LDBPK_363550 (60S ribosomal protein L29), Leishmania donovani [E9BU64]

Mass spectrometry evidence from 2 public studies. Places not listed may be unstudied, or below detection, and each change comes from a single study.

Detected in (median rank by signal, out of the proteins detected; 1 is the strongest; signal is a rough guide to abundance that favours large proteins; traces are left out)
  cultured cells	#320 of 5800 (2 studies, 130 to 510)

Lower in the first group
  Leishmania donovani ornithine decarboxylase deletion (del-odc) promastigotes | 24 h putrescine starvation vs putrescine-supplemented 0 h | 1.7-fold (n=3)
  Leishmania donovani ornithine decarboxylase deletion (del-odc) promastigotes | 48 h putrescine starvation vs putrescine-supplemented 0 h | 2.8-fold (n=3)